# Triticum aestivum A0A3B6B478 (Plant heme peroxidase family profile domain-containing protein)

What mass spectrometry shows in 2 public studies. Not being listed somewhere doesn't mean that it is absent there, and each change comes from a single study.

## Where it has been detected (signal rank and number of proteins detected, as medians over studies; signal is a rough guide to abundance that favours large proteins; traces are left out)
leaf	#1700 of 4100 (1 study)

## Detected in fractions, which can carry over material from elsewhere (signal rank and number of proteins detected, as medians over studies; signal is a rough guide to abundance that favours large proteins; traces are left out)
leaf, chloroplasts	#140 of 550 (1 study)

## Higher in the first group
leaves of hydroponically grown wheat seedlings (cultivar Leningradskaya 6) | drought (20% PEG-6000, 8 days) vs control | 1.6x (n=3)